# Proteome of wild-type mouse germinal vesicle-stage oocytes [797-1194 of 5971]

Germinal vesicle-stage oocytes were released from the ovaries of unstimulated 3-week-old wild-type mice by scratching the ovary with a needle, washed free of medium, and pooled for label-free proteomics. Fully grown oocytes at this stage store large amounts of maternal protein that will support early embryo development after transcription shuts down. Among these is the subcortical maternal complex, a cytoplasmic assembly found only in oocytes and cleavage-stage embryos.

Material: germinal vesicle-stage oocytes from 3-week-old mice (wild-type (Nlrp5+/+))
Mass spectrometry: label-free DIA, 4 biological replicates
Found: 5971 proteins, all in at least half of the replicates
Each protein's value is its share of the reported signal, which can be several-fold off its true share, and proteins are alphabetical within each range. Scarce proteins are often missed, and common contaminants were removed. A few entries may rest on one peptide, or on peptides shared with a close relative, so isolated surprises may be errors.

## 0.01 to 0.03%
ATP-binding cassette sub-family D member 3 (Abcd3) [P55096]; Active breakpoint cluster region-related protein (Abr) [Q5SSL4]; Acyl-CoA dehydrogenase family member 10 (Acad10) [Q8K370]; Acyl-coenzyme A thioesterase 2, mitochondrial (Acot2) [Q9QYR9]; Cytosolic acyl coenzyme A thioester hydrolase (Acot7) [Q91V12]; Acyl-coenzyme A thioesterase 8 (Acot8) [P58137]; Acyl-coenzyme A thioesterase 9, mitochondrial (Acot9) [Q9R0X4]; Low molecular weight phosphotyrosine protein phosphatase (Acp1) [Q9D358]; Alpha-centractin (Actr1a) [P61164]; ADP-dependent glucokinase (Adpgk) [Q8VDL4]; S-adenosylhomocysteine hydrolase-like protein 1 (Ahcyl1) [Q80SW1]; Aminoacyl tRNA synthase complex-interacting multifunctional protein 2 (Aimp2) [Q8R010]; Estradiol 17 beta-dehydrogenase 5 (Akr1c6) [P70694]; Aldehyde dehydrogenase family 16 member A1 (Aldh16a1) [Q571I9].
Delta-1-pyrroline-5-carboxylate dehydrogenase, mitochondrial (Aldh4a1) [Q8CHT0]; UDP-N-acetylglucosamine transferase subunit ALG13 (Alg13) [Q9D8C3]; N-acetylglucosamine-6-phosphate deacetylase (Amdhd2) [Q8JZV7]; Ankyrin repeat domain-containing protein 27 (Ankrd27) [Q3UMR0]; Anoctamin-10 (Ano10) [Q8BH79]; Acidic leucine-rich nuclear phosphoprotein 32 family member A (Anp32a) [O35381]; Acidic leucine-rich nuclear phosphoprotein 32 family member B (Anp32b) [Q9EST5]; Annexin A2 (Anxa2) [P07356]; AP-1 complex subunit gamma-1 (Ap1g1) [P22892]; AP-1 complex subunit mu-2 (Ap1m2) [Q9WVP1]; AP-2 complex subunit beta (Ap2b1) [Q9DBG3]; AP-3 complex subunit beta-1 (Ap3b1) [Q9Z1T1]; Rho guanine nucleotide exchange factor 16 (Arhgef16) [Q3U5C8]; ADP-ribosylation factor-like protein 2 (Arl2) [Q9D0J4].
Armadillo repeat-containing protein 1 (Armc1) [Q9D7A8]; Actin-related protein 2/3 complex subunit 1B (Arpc1b) [Q9WV32]; Actin-related protein 2/3 complex subunit 2 (Arpc2) [Q9CVB6]; Actin-related protein 2/3 complex subunit 5-like protein (Arpc5l) [Q9D898]; ATP synthase F(1) complex subunit delta, mitochondrial (Atp5f1d) [Q9D3D9]; V-type proton ATPase subunit S1 (Atp6ap1) [Q9R1Q9]; V-type proton ATPase 116 kDa subunit a 1 (Atp6v0a1) [Q9Z1G4]; V-type proton ATPase catalytic subunit A (Atp6v1a) [P50516]; Bridging integrator 2 (Bin2) [D3Z6Q9]; 3'(2'),5'-bisphosphate nucleotidase 1 (Bpnt1) [Q9Z0S1]; Mitotic checkpoint protein BUB3 (Bub3) [Q9WVA3]; Complement component 1 Q subcomponent-binding protein, mitochondrial (C1qbp) [O35658]; Calcium-binding and coiled-coil domain-containing protein 1 (Calcoco1) [Q8CGU1]; Calmodulin-regulated spectrin-associated protein 3 (Camsap3) [Q80VC9].
Calpain-1 catalytic subunit (Capn1) [O35350]; Calpain-7 (Capn7) [Q9R1S8]; Caprin-2 (Caprin2) [Q05A80]; Calcium-regulated heat stable protein 1 (Carhsp1) [Q9CR86]; Carnosine N-methyltransferase (Carnmt1) [Q80UY1]; Probable cysteine--tRNA ligase, mitochondrial (Cars2) [Q8BYM8]; Calpastatin (Cast) [P51125]; CD9 antigen (Cd9) [P40240]; Hsp90 co-chaperone Cdc37 (Cdc37) [Q61081]; Cyclin-dependent kinase 1 (Cdk1) [P11440]; Cyclin-dependent kinase 5 (Cdk5) [P49615]; Cysteine dioxygenase type 1 (Cdo1) [P60334]; Phosphatidate cytidylyltransferase 1 (Cds1) [P98191]; Protein CDV3 (Cdv3) [Q4VAA2].
CUGBP Elav-like family member 1 (Celf1) [P28659]; Cingulin (Cgn) [P59242]; MICOS complex subunit Mic19 (Chchd3) [Q9CRB9]; Chromodomain-helicase-DNA-binding protein 9 (Chd9) [Q8BYH8]; Protein CIP2A (Cip2a) [Q8BWY9]; Cold-inducible RNA-binding protein (Cirbp) [P60824]; CDGSH iron-sulfur domain-containing protein 1 (Cisd1) [Q91WS0]; Putative lipid scramblase CLPTM1 (Clptm1) [Q8VBZ3]; UMP-CMP kinase (Cmpk1) [Q9DBP5]; Calponin-3 (Cnn3) [Q9DAW9]; CCR4-NOT transcription complex subunit 10 (Cnot10) [Q8BH15]; Bifunctional coenzyme A synthase (Coasy) [Q9DBL7]; Cordon-bleu protein-like 1 (Cobll1) [Q3UMF0]; Coatomer subunit gamma-2 (Copg2) [Q9QXK3].
Coronin-1A (Coro1a) [O89053]; Cytochrome c oxidase subunit 5B, mitochondrial (Cox5b) [P19536]; Cytochrome c oxidase subunit 6B1 (Cox6b1) [P56391]; Oxygen-dependent coproporphyrinogen-III oxidase, mitochondrial (Cpox) [P36552]; Cleavage and polyadenylation specificity factor subunit 3 (Cpsf3) [Q9QXK7]; Protein disulfide isomerase Creld2 (Creld2) [Q9CYA0]; Cold shock domain-containing protein E1 (Csde1) [Q91W50]; Casein kinase I isoform alpha (Csnk1a1) [Q8BK63]; Casein kinase II subunit alpha' (Csnk2a2) [O54833]; Catenin beta-1 (Ctnnb1) [Q02248]; Cytoplasmic tRNA 2-thiolation protein 2 (Ctu2) [Q3U308]; Cullin-2 (Cul2) [Q9D4H8]; Cullin-3 (Cul3) [Q9JLV5]; Cytochrome c1, heme protein, mitochondrial (Cyc1) [Q9D0M3].
Cytoplasmic FMR1-interacting protein 1 (Cyfip1) [Q7TMB8]; Cytohesin-2 (Cyth2) [P63034]; Drebrin-like protein (Dbnl) [Q62418]; DDB1- and CUL4-associated factor 11 (Dcaf11) [Q91VU6]; Serine/threonine-protein kinase DCLK2 (Dclk2) [Q6PGN3]; Dynactin subunit 1 (Dctn1) [O08788]; Phospholipase DDHD1 (Ddhd1) [Q80YA3]; ATP-dependent RNA helicase DHX15 (Dhx15) [O35286]; ATP-dependent RNA helicase A (Dhx9) [O70133]; Protein diaphanous homolog 1 (Diaph1) [O08808]; DnaJ homolog subfamily A member 3, mitochondrial (Dnaja3) [Q99M87]; DnaJ homolog subfamily C member 9 (Dnajc9) [Q91WN1]; Protein DOP1B (Dop1b) [Q3UHQ6]; Dipeptidyl peptidase 3 (Dpp3) [Q99KK7].
Dihydropyrimidinase-related protein 2 (Dpysl2) [O08553]; Probable E3 ubiquitin-protein ligase DTX2 (Dtx2) [Q8R3P2]; Thymidylate kinase (Dtymk) [P97930]; Elongation factor 1-beta (Eef1b) [O70251]; Elongation factor-like GTPase 1 (Efl1) [Q8C0D5]; 116 kDa U5 small nuclear ribonucleoprotein component (Eftud2) [O08810]; EH domain-containing protein 4 (Ehd4) [Q9EQP2]; Translation initiation factor eIF2B subunit epsilon (Eif2b5) [Q8CHW4]; Eukaryotic translation initiation factor 3 subunit D (Eif3d) [O70194]; Eukaryotic translation initiation factor 3 subunit E (Eif3e) [P60229]; Eukaryotic translation initiation factor 3 subunit G (Eif3g) [Q9Z1D1]; Eukaryotic translation initiation factor 3 subunit I (Eif3i) [Q9QZD9]; Eukaryotic initiation factor 4A-III (Eif4a3) [Q91VC3]; ELAV-like protein 1 (Elavl1) [P70372].
Elongin-C (Eloc) [P83940]; Ectonucleoside triphosphate diphosphohydrolase 6 (Entpd6) [Q3U0P5]; Erlin-2 (Erlin2) [Q8BFZ9]; Endoplasmic reticulum resident protein 44 (Erp44) [Q9D1Q6]; Separin (Espl1) [P60330]; Persulfide dioxygenase ETHE1, mitochondrial (Ethe1) [Q9DCM0]; RNA-binding protein EWS (Ewsr1) [Q61545]; Exocyst complex component 4 (Exoc4) [O35382]; Fatty-acid amide hydrolase 1 (Faah) [O08914]; FAS-associated factor 1 (Faf1) [P54731]; Protein FAM3C (Fam3c) [Q91VU0]; Phenylalanine--tRNA ligase beta subunit (Farsb) [Q9WUA2]; Fructose-1,6-bisphosphatase 1 (Fbp1) [Q9QXD6]; Fructose-1,6-bisphosphatase isozyme 2 (Fbp2) [P70695].
Fermitin family homolog 2 (Fermt2) [Q8CIB5]; FHF complex subunit HOOK-interacting protein 1A (Fhip1a) [Q505K2]; Peptidyl-prolyl cis-trans isomerase FKBP1A (Fkbp1a) [P26883]; Fibronectin type III and SPRY domain-containing protein 1 (Fsd1) [Q7TPM6]; Far upstream element-binding protein 1 (Fubp1) [Q91WJ8]; Cyclin-G-associated kinase (Gak) [Q99KY4]; Galactokinase (Galk1) [Q9R0N0]; Galactose-1-phosphate uridylyltransferase (Galt) [Q03249]; Glutaryl-CoA dehydrogenase, mitochondrial (Gcdh) [Q60759]; Glutamate--cysteine ligase regulatory subunit (Gclm) [O09172]; Aspartate aminotransferase, mitochondrial (Got2) [P05202]; Phospholipid hydroperoxide glutathione peroxidase GPX4 (Gpx4) [O70325]; Eukaryotic peptide chain release factor GTP-binding subunit ERF3A (Gspt1) [Q8R050]; Histone H2B type 1-B (H2bc3) [Q64475].
Very-long-chain (3R)-3-hydroxyacyl-CoA dehydratase 3 (Hacd3) [Q8K2C9]; Hydroxyacyl-coenzyme A dehydrogenase, mitochondrial (Hadh) [Q61425]; Histone acetyltransferase type B catalytic subunit (Hat1) [Q8BY71]; Protein deacetylase HDAC6 (Hdac6) [Q9Z2V5]; Haloacid dehalogenase-like hydrolase domain-containing 5 (Hdhd5) [Q91WM2]; E3 ubiquitin-protein ligase HECTD1 (Hectd1) [Q69ZR2]; 3-hydroxyisobutyrate dehydrogenase, mitochondrial (Hibadh) [Q99L13]; Protein HID1 (Hid1) [Q8R1F6]; Huntingtin-interacting protein 1-related protein (Hip1r) [Q9JKY5]; Signal peptide peptidase (Hm13) [Q9D8V0]; Heme oxygenase 2 (Hmox2) [O70252]; Heterogeneous nuclear ribonucleoprotein F (Hnrnpf) [Q9Z2X1]; Protein Hook homolog 1 (Hook1) [Q8BIL5]; Serine protease HTRA2, mitochondrial (Htra2) [Q9JIY5].
Isoamyl acetate-hydrolyzing esterase 1 homolog (Iah1) [Q9DB29]; Isoleucine--tRNA ligase, mitochondrial (Iars2) [Q8BIJ6]; Antiviral innate immune response effector IFIT1 (Ifit1) [Q64282]; Interleukin enhancer-binding factor 2 (Ilf2) [Q9CXY6]; Importin-7 (Ipo7) [Q9EPL8]; Integrin beta-1 (Itgb1) [P09055]; Isovaleryl-CoA dehydrogenase, mitochondrial (Ivd) [Q9JHI5]; Janus kinase and microtubule-interacting protein 1 (Jakmip1) [Q8BVL9]; Junction plakoglobin (Jup) [Q02257]; KH homology domain-containing protein 1B (Khdc1b) [P0C7A0]; Far upstream element-binding protein 2 (Khsrp) [Q3U0V1]; Kinesin-like protein KIF14 (Kif14) [L0N7N1]; Kelch domain-containing protein 2 (Klhdc2) [Q4G5Y1]; Kinetochore-associated protein 1 (Kntc1) [Q8C3Y4].
Importin subunit alpha-3 (Kpna4) [O35343]; Kynurenine--oxoglutarate transaminase 3 (Kyat3) [Q71RI9]; La-related protein 4B (Larp4b) [Q6A0A2]; Delta(14)-sterol reductase LBR (Lbr) [Q3U9G9]; Phospholysine phosphohistidine inorganic pyrophosphate phosphatase (Lhpp) [Q9D7I5]; Prelamin-A/C (Lmna) [P48678]; Leucine-rich repeat and calponin homology domain-containing protein 4 (Lrch4) [Q921G6]; Leucine-rich PPR motif-containing protein, mitochondrial (Lrpprc) [Q6PB66]; U6 snRNA-associated Sm-like protein LSm3 (Lsm3) [P62311]; U6 snRNA-associated Sm-like protein LSm4 (Lsm4) [Q9QXA5]; Protein mago nashi homolog (Magoh/Magohb) [P61327]; Alpha-mannosidase 2C1 (Man2c1) [Q91W89]; Dual specificity mitogen-activated protein kinase kinase 2 (Map2k2) [Q63932]; Mitogen-activated protein kinase 8 (Mapk8) [Q91Y86].
Serine/threonine-protein kinase MARK2 (Mark2) [Q05512]; S-adenosylmethionine synthase isoform type-2 (Mat2a) [Q3THS6]; DNA replication licensing factor MCM3 (Mcm3) [P25206]; NAD-dependent malic enzyme, mitochondrial (Me2) [Q99KE1]; Methionine aminopeptidase 2 (Metap2) [O08663]; Mitofusin-1 (Mfn1) [Q811U4]; Calcium uptake protein 1, mitochondrial (Micu1) [Q8VCX5]; Ubiquitin carboxyl-terminal hydrolase MINDY-1 (Mindy1) [Q76LS9]; Ubiquitin carboxyl-terminal hydrolase MINDY-3 (Mindy3) [Q9CV28]; Malonyl-CoA decarboxylase, mitochondrial (Mlycd) [Q99J39]; MMS19 nucleotide excision repair protein homolog (Mms19) [Q9D071]; MOB kinase activator 1B (Mob1b/Mob1a) [Q8BPB0]; 3-mercaptopyruvate sulfurtransferase (Mpst) [Q99J99]; Mitochondrial carrier homolog 1 (Mtch1) [Q791T5].
Monofunctional C1-tetrahydrofolate synthase, mitochondrial (Mthfd1l) [Q3V3R1]; Myotubularin (Mtm1) [Q9Z2C5]; Phosphatidylinositol-3-phosphate phosphatase MTMR7 (Mtmr7) [Q9Z2C9]; Myotubularin-related protein 9 (Mtmr9) [Q9Z2D0]; Metaxin-1 (Mtx1) [P47802]; Unconventional myosin-X (Myo10) [F8VQB6]; Unconventional myosin-XVIIIa (Myo18a) [Q9JMH9]; Unconventional myosin-VI (Myo6) [Q64331]; N-alpha-acetyltransferase 30 (Naa30) [Q8CES0]; Nascent polypeptide-associated complex subunit alpha, muscle-specific form (Naca) [P70670]; Nucleosome assembly protein 1-like 1 (Nap1l1) [P28656]; Asparagine--tRNA ligase, cytoplasmic (Nars1) [Q8BP47]; ATP-dependent (S)-NAD(P)H-hydrate dehydratase (Naxd) [Q9CZ42]; Nicastrin (Ncstn) [P57716].
Protein NDRG4 (Ndrg4) [Q8BTG7]; NADH dehydrogenase [ubiquinone] 1 alpha subcomplex subunit 10, mitochondrial (Ndufa10) [Q99LC3]; NADH dehydrogenase [ubiquinone] 1 beta subcomplex subunit 5, mitochondrial (Ndufb5) [Q9CQH3]; NADH dehydrogenase [ubiquinone] 1 subunit C2 (Ndufc2) [Q9CQ54]; NADH dehydrogenase [ubiquinone] iron-sulfur protein 3, mitochondrial (Ndufs3) [Q9DCT2]; Na(+)/H(+) exchange regulatory cofactor NHE-RF1 (Nherf1) [P70441]; NHL repeat-containing protein 2 (Nhlrc2) [Q8BZW8]; NmrA-like family domain-containing protein 1 (Nmral1) [Q8K2T1]; BOS complex subunit NOMO1 (Nomo1) [Q6GQT9]; GTPase NRas (Nras) [P08556]; Uridine diphosphate glucose pyrophosphatase NUDT14 (Nudt14) [Q9D142]; Nuclear mitotic apparatus protein 1 (Numa1) [E9Q7G0]; UDP-N-acetylglucosamine--peptide N-acetylglucosaminyltransferase 110 kDa subunit (Ogt) [Q8CGY8]; Oxysterol-binding protein 1 (Osbp) [Q3B7Z2].
Succinyl-CoA:3-ketoacid coenzyme A transferase 1, mitochondrial (Oxct1) [Q9D0K2]; Phosphofurin acidic cluster sorting protein 1 (Pacs1) [Q8K212]; Propionyl-CoA carboxylase beta chain, mitochondrial (Pccb) [Q99MN9]; Pyruvate dehydrogenase protein X component, mitochondrial (Pdhx) [Q8BKZ9]; PDZ and LIM domain protein 7 (Pdlim7) [Q3TJD7]; Peroxisomal ATPase PEX1 (Pex1) [Q5BL07]; Peroxisomal membrane protein 11B (Pex11b) [Q9Z210]; Peroxisomal membrane protein PEX14 (Pex14) [Q9R0A0]; Peroxisomal targeting signal 1 receptor (Pex5) [O09012]; Prefoldin subunit 1 (Pfdn1) [Q9CWM4]; Prefoldin subunit 2 (Pfdn2) [O70591]; ATP-dependent 6-phosphofructokinase, liver type (Pfkl) [P12382]; Phosphoglycerate mutase 1 (Pgam1) [Q9DBJ1]; 6-phosphogluconate dehydrogenase, decarboxylating (Pgd) [Q9DCD0].
Phosphoglucomutase-1 (Pgm1) [Q9D0F9]; Glycerol-3-phosphate phosphatase (Pgp) [Q8CHP8]; D-3-phosphoglycerate dehydrogenase (Phgdh) [Q61753]; Phosphatidylinositol 4-kinase type 2-alpha (Pi4k2a) [Q2TBE6]; Phosphatidylinositol 4,5-bisphosphate 3-kinase catalytic subunit delta isoform (Pik3cd) [O35904]; 5'-3' exonuclease PLD3 (Pld3) [O35405]; Perilipin-3 (Plin3) [Q9DBG5]; DNA-directed RNA polymerase II subunit RPB7 (Polr2g) [P62488]; Peptidyl-prolyl cis-trans isomerase H (Ppih) [Q9D868]; Peptidyl-prolyl cis-trans isomerase-like 1 (Ppil1) [Q9D0W5]; Protein phosphatase 1B (Ppm1b) [P36993]; Protein phosphatase 1F (Ppm1f) [Q8CGA0]; Protein phosphatase 1H (Ppm1h) [Q3UYC0]; Serine/threonine-protein phosphatase 5 (Ppp5c) [Q60676].
Guanine nucleotide-exchange factor SEC12 (Preb) [Q9WUQ2]; cAMP-dependent protein kinase type I-alpha regulatory subunit (Prkar1a) [Q9DBC7]; cAMP-dependent protein kinase type II-alpha regulatory subunit (Prkar2a) [P12367]; Protein kinase C delta type (Prkcd) [P28867]; Pre-mRNA-processing factor 19 (Prpf19) [Q99KP6]; Proteasome subunit alpha type-2 (Psma2) [P49722]; 26S proteasome regulatory subunit 4 (Psmc1) [P62192]; 26S proteasome regulatory subunit 10B (Psmc6) [P62334]; 26S proteasome non-ATPase regulatory subunit 11 (Psmd11) [Q8BG32]; 26S proteasome non-ATPase regulatory subunit 4 (Psmd4) [O35226]; 26S proteasome non-ATPase regulatory subunit 6 (Psmd6) [Q99JI4]; 26S proteasome non-ATPase regulatory subunit 7 (Psmd7) [P26516]; 26S proteasome non-ATPase regulatory subunit 9 (Psmd9) [Q9CR00]; Proline-serine-threonine phosphatase-interacting protein 1 (Pstpip1) [P97814].
Prostaglandin reductase 1 (Ptgr1) [Q91YR9]; Pituitary tumor-transforming gene 1 protein-interacting protein (Pttg1ip) [Q8R143]; Pyrroline-5-carboxylate reductase 3 (Pycr3) [Q9DCC4]; Ras-related protein Rab-10 (Rab10) [P61027]; Ras-related protein Rab-22A (Rab22a) [P35285]; Ras-related protein Rab-35 (Rab35) [Q6PHN9]; Rab3 GTPase-activating protein catalytic subunit (Rab3gap1) [Q80UJ7]; Rab3 GTPase-activating protein non-catalytic subunit (Rab3gap2) [Q8BMG7]; Ras-related protein Rab-5A (Rab5a) [Q9CQD1]; Ras-related protein Rab-9A (Rab9a) [Q9R0M6]; Rab GTPase-activating protein 1 (Rabgap1) [A2AWA9]; UV excision repair protein RAD23 homolog B (Rad23b) [P54728]; Ran-specific GTPase-activating protein (Ranbp1) [P34022]; Probable arginine--tRNA ligase, mitochondrial (Rars2) [Q3U186].
Histone-binding protein RBBP7 (Rbbp7) [Q60973]; RNA binding motif protein, X-linked-like-1 (Rbmxl1) [Q91VM5]; E3 ubiquitin-protein ligase RBX1 (Rbx1) [P62878]; Retinol dehydrogenase 11 (Rdh11) [Q9QYF1]; Receptor expression-enhancing protein 5 (Reep5) [Q60870]; REFSEQ:XP_001252647; Rhophilin-2 (Rhpn2) [Q8BWR8]; Regulator of microtubule dynamics protein 3 (Rmdn3) [Q3UJU9]; E3 ubiquitin-protein ligase Rnf220 (Rnf220) [Q6PDX6]; Ribonuclease inhibitor (Rnh1) [Q91VI7]; RNA polymerase II-associated protein 3 (Rpap3) [Q9D706]; Large ribosomal subunit protein uL5 (Rpl11) [Q9CXW4]; Large ribosomal subunit protein eL13 (Rpl13) [P47963]; Large ribosomal subunit protein eL15 (Rpl15) [Q9CZM2].
Large ribosomal subunit protein eL20 (Rpl18a) [P62717]; Large ribosomal subunit protein uL29 (Rpl35) [Q6ZWV7]; Large ribosomal subunit protein eL33 (Rpl35a) [O55142]; Small ribosomal subunit protein uS17 (Rps11) [P62281]; Small ribosomal subunit protein eS19 (Rps19) [Q9CZX8]; Small ribosomal subunit protein uS5 (Rps2) [P25444]; Small ribosomal subunit protein uS10 (Rps20) [P60867]; Ribosomal protein S6 kinase alpha-3 (Rps6ka3) [P18654]; Ras-related GTP-binding protein A (Rraga) [Q80X95]; Ras-related GTP-binding protein C (Rragc) [Q99K70]; Ras-related protein R-Ras2 (Rras2) [P62071]; Ribonucleoside-diphosphate reductase subunit M2 B (Rrm2b) [Q6PEE3]; Scaffold attachment factor B1 (Safb) [D3YXK2]; Deoxynucleoside triphosphate triphosphohydrolase SAMHD1 (Samhd1) [Q60710].
Spliceosome associated factor 3, U4/U6 recycling protein (Sart3) [Q9JLI8]; Secretory carrier-associated membrane protein 1 (Scamp1) [Q8K021]; Secretory carrier-associated membrane protein 3 (Scamp3) [O35609]; Secretory carrier-associated membrane protein 5 (Scamp5) [Q9JKD3]; Sterol carrier protein 2 (Scp2) [P32020]; Stromal cell-derived factor 2 (Sdf2) [Q9DCT5]; Protein SEC13 homolog (Sec13) [Q9D1M0]; Protein transport protein Sec31A (Sec31a) [Q3UPL0]; Protein sel-1 homolog 1 (Sel1l) [Q9Z2G6]; Septin-11 (Septin11) [Q8C1B7]; Serine incorporator 1 (Serinc1) [Q9QZI8]; Splicing factor 3B subunit 1 (Sf3b1) [Q99NB9]; Splicing factor 3B subunit 3 (Sf3b3) [Q921M3]; Splicing factor, proline- and glutamine-rich (Sfpq) [Q8VIJ6].
NAD-dependent protein deacylase sirtuin-5, mitochondrial (Sirt5) [Q8K2C6]; Natural resistance-associated macrophage protein 2 (Slc11a2) [P49282]; Solute carrier family 12 member 9 (Slc12a9) [Q99MR3]; Monocarboxylate transporter 1 (Slc16a1) [P53986]; Tricarboxylate transport protein, mitochondrial (Slc25a1) [Q8JZU2]; Mitochondrial ornithine transporter 1 (Slc25a15) [Q9WVD5]; Mitochondrial glutathione transporter SLC25A40 (Slc25a40) [Q8BGP6]; Mothers against decapentaplegic homolog 2 (Smad2) [Q62432]; Nonsense-mediated mRNA decay factor SMG8 (Smg8) [Q8VE18]; Small nuclear ribonucleoprotein Sm D3 (Snrpd3) [P62320]; Sorting nexin-9 (Snx9) [Q91VH2]; Spastin (Spast) [Q9QYY8]; Signal peptidase complex subunit 2 (Spcs2) [Q9CYN2]; Signal peptidase complex subunit 3 (Spcs3) [Q6ZWQ7].
Spectrin beta chain, non-erythrocytic 1 (Sptbn1) [Q62261]; Serine/arginine-rich splicing factor 1 (Srsf1) [Q6PDM2]; Serine/arginine-rich splicing factor 3 (Srsf3) [P84104]; Serine/arginine-rich splicing factor 4 (Srsf4) [Q8VE97]; Serine/arginine-rich splicing factor 7 (Srsf7) [Q8BL97]; Serine/arginine-rich splicing factor 9 (Srsf9) [Q9D0B0]; FACT complex subunit SSRP1 (Ssrp1) [Q08943]; Stonin-2 (Ston2) [Q8BZ60]; Dolichyl-diphosphooligosaccharide--protein glycosyltransferase subunit STT3A (Stt3a) [P46978]; E3 ubiquitin-protein ligase CHIP (Stub1) [Q9WUD1]; Syntaxin-17 (Stx17) [Q9D0I4]; Syntaxin-binding protein 6 (Stxbp6) [Q8R3T5]; Activated RNA polymerase II transcriptional coactivator p15 (Sub1) [P11031]; Succinate--CoA ligase [ADP-forming] subunit beta, mitochondrial (Sucla2) [Q9Z2I9].
Small ubiquitin-related modifier 3 (Sumo3) [Q9Z172]; FACT complex subunit SPT16 (Supt16h) [Q920B9]; Heterogeneous nuclear ribonucleoprotein Q (Syncrip) [Q7TMK9]; Transaldolase (Taldo1) [Q93092]; TAR DNA-binding protein 43 (Tardbp) [Q921F2]; Threonine--tRNA ligase 1, cytoplasmic (Tars1) [Q9D0R2]; TBC1 domain family member 15 (Tbc1d15) [Q9CXF4]; Transducin beta-like protein 3 (Tbl3) [Q8C4J7]; Transcription elongation factor A protein 1 (Tcea1) [P10711]; Tudor domain-containing protein 1 (Tdrd1) [Q99MV1]; Tudor domain-containing protein 5 (Tdrd5) [Q5VCS6]; Tudor and KH domain-containing protein (Tdrkh) [Q80VL1]; Teneurin-4 (Tenm4) [Q3UHK6]; Testis-expressed protein 264 homolog (Tex264) [E9Q137].
Tuftelin-interacting protein 11 (Tfip11) [Q9ERA6]; Transferrin receptor protein 1 (Tfrc) [Q62351]; Threonine synthase-like 1 (Thnsl1) [Q8BH55]; Nucleolysin TIAR (Tial1) [P70318]; Mitochondrial import inner membrane translocase subunit TIM44 (Timm44) [O35857]; Talin-2 (Tln2) [Q71LX4]; Transmembrane 7 superfamily member 3 (Tm7sf3) [Q9CRG1]; Transmembrane emp24 domain-containing protein 10 (Tmed10) [Q9D1D4]; Transmembrane protein 126A (Tmem126a) [Q9D8Y1]; Transmembrane protein 43 (Tmem43) [Q9DBS1]; Transmembrane protein 70, mitochondrial (Tmem70) [Q921N7]; Transportin-1 (Tnpo1) [Q8BFY9]; Mitochondrial import receptor subunit TOM70 (Tomm70) [Q9CZW5]; Heat shock protein 75 kDa, mitochondrial (Trap1) [Q9CQN1].
Pachytene checkpoint protein 2 homolog (Trip13) [Q3UA06]; Tetratricopeptide repeat protein 9C (Ttc9c) [Q810A3]; Tubulin gamma-2 chain (Tubg2) [Q8VCK3]; Dolichyl-diphosphooligosaccharide--protein glycosyltransferase subunit TUSC3 (Tusc3) [Q8BTV1]; SUMO-activating enzyme subunit 2 (Uba2) [Q9Z1F9]; Ubiquitin-associated protein 2 (Ubap2) [Q91VX2]; Ubiquitin-conjugating enzyme E2 N (Ube2n) [P61089]; Ubiquitin-conjugating enzyme E2 variant 2 (Ube2v2) [Q9D2M8]; E3 ubiquitin-protein ligase UBR3 (Ubr3) [Q5U430]; UBX domain-containing protein 4 (Ubxn4) [Q8VCH8]; Ubiquitin carboxyl-terminal hydrolase isozyme L5 (Uchl5) [Q9WUP7]; UDP-glucose:glycoprotein glucosyltransferase 1 (Uggt1) [Q6P5E4]; Vacuolar protein sorting-associated protein 29 (Vps29) [Q9QZ88]; Tryptophan--tRNA ligase, cytoplasmic (Wars1) [P32921].
X-ray repair cross-complementing protein 6 (Xrcc6) [P23475]; Tyrosine--tRNA ligase, cytoplasmic (Yars1) [Q91WQ3]; Y-box-binding protein 3 (Ybx3) [Q9JKB3]; Synaptobrevin homolog YKT6 (Ykt6) [Q9CQW1]; YTH domain-containing family protein 1 (Ythdf1) [P59326]; Zinc finger SWIM domain-containing protein 8 (Zswim8) [Q3UHH1].